Title: nrdZ (Vitamin B12-dependent ribonucleoside-diphosphate reductase), Mycobacterium tuberculosis

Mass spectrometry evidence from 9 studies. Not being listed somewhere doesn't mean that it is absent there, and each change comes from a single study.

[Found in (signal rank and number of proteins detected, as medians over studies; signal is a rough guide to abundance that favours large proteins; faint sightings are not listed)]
  cultured cells  no. 700 of 2100 (9 studies, middle half 440 to 880)

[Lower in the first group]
  corramycin (0.125x MIC, 5 d) vs DMSO, in Mycobacterium tuberculosis H37Ra cells grown in 7H9 medium with OADC: 3.1x (n=4)
  acid stress pH 4.5 vs pH 6.5, in cell lysate of Mycobacterium tuberculosis clinical isolate S169 cultures: 5.1x (n=3)
  streptomycin and telaprevir vs streptomycin alone, in cell pellets of Mycobacterium tuberculosis cultures: 1.6x (n=3)